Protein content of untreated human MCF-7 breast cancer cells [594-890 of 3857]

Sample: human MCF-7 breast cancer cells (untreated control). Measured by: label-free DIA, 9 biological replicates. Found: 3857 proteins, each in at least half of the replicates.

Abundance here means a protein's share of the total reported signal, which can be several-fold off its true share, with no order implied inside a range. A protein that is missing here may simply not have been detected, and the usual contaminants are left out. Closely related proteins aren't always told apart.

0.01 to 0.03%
- ABAT
- ABCE1
- ACO2
- ACTR2
- ADIRF
- ADRM1
- AIFM1
- AIMP1
- AIMP2
- AK2
- ALCAM
- ALDH18A1
- ALDH9A1
- ANXA6
- AP1G1
- AP2A1
- ARCN1
- ARF6
- ARHGAP1
- ARL1
- ARL3
- ARL8B
- ARMT1
- ARPC1B
- ARPC2
- ATOX1
- ATP1B1
- ATP5F1C
- ATP5MJ
- ATP5MK
- ATP5PB
- ATP5PF
- BRI3BP
- BTF3
- BUB3
- BZW2
- CALU
- CAP2
- CAPRIN1
- CBX3
- CDIPT
- CDK1
- CDV3
- CHCHD3
- CKAP4
- CKMT1A
- CLTA
- COMT
- COPB1
- CPNE2
- CPT1A
- CTPS1
- CYB5A
- DCTN2
- DCXR
- DDB1
- DDX1
- DDX19A/DDX19B
- DDX39B
- DDX6
- DECR1
- DNAJA1
- DNM2
- DPM3
- DPY30
- DSP
- DYNLL2
- DYNLRB2/DYNLRB1
- ECH1
- ECHS1
- ECI1
- EDF1
- EIF1
- EIF1AX
- EIF2A
- EIF2AK2
- EIF2S2
- EIF3E
- EIF3G
- EIF3J
- EIF3K
- EIF3L
- EIF5
- ELAVL1
- ELOC
- ENO2
- ENOPH1
- ERO1A
- ESD
- ETF1
- EWSR1
- FAM120A
- FEN1
- FH
- FKBP2
- GCN1
- GFPT1
- GHITM
- GLO1
- GLOD4
- GLRX3
- GMFB
- GNAI3
- GNAS
- GNB1
- GNG5
- GORASP2
- GOT1
- GPRC5A
- GRB2
- GSS
- GSTO1
- GSTZ1
- GTF2I
- HACD3
- HAT1
- HEBP1
- HMGCS1
- HNRNPDL
- HNRNPH3
- HNRNPUL2
- HPRT1
- HSD17B10
- HYOU1
- IDH3A
- IMUP
- ITGB1
- KIF5B
- KRAS
- KYNU
- L1RE1
- LMCD1
- LPCAT1
- LSM3
- LTA4H
- LUC7L2
- LYPLA1
- MAGOH/MAGOHB
- MAPRE1
- MARCKS
- MAT2A
- MBOAT7
- MCCC2
- MCM4
- MCM5
- MCM7
- ME1
- MGST3
- MLEC
- MT2A/MT1G/MT1X
- MTHFD1L
- MTPN
- MVD
- MYO1B
- MYO1C
- NAPA
- NARS1
- NAXE
- NDUFB11
- NEDD8
- NIT2
- NOL3
- NOLC1
- NSUN2
- NUDC
- OGDH
- OTUB1
- PARP1
- PCBD2
- PDAP1
- PDCD10
- PDLIM1
- PFDN2
- PFDN5
- PFKL
- PGAM5
- PGRMC1
- PHGDH
- PITPNA
- PLIN3
- POLE3
- POR
- PPA2
- PPP2CA
- PPT1
- PRDX4
- PRKCA
- PRKDC
- PRPF19
- PSMA2
- PSMB5
- PSMC1
- PSMC4
- PSMD1
- PSMD11
- PSMD12
- PSMD14
- PTBP3
- PTPN1
- PYCR2
- PYM1
- RAB10
- RAB11FIP1
- RAB14
- RAB2A
- RAB3D
- RAB5C
- RAB6A
- RANGAP1
- RBM14
- RBM3
- RBM8A
- RBMX
- RHOB
- RNPEP
- RPL36AL
- RPL37A
- RPL9
- RPN2
- RPS17
- RPS29
- RSL1D1
- RTCB
- RTN3
- SARNP
- SDHA
- SEC11A
- SEC31A
- SEC61A1
- SEPTIN11
- SEPTIN7
- SEPTIN9
- SERF2
- SF3B1
- SF3B2
- SH3BGRL
- SLC25A4
- SLC25A6
- SMAP
- SNRNP200
- SNRNP70
- SNRPA
- SNRPB
- SNRPC
- SNRPGP15/SNRPG
- SNU13
- SNX1
- SPCS3
- SPTBN1
- SRP54
- SRPRB
- SRRM2
- SRSF7
- SSR1
- SSR4
- STRAP
- STT3A
- STUB1
- SULT2B1
- SYPL1
- TACSTD2
- TBCB
- TK1
- TMA7
- TMED10
- TMED2
- TMEM165
- TMPO
- TOMM40
- TOP1
- TPD52L1
- TRIM25
- TRIR
- TSFM
- TTC39A
- TUBB3
- TUBB6
- TXNL1
- TXNRD1
- U2AF1
- U2AF2
- UBE2I
- UBE2K
- UBE2M
- UGP2
- UNC45A
- UQCRB
- UQCRC1
- UQCRFS1
- UQCRH
- USP14
- VAT1
- VPS35
- VTA1
- XPO1
- YARS1
- ZMPSTE24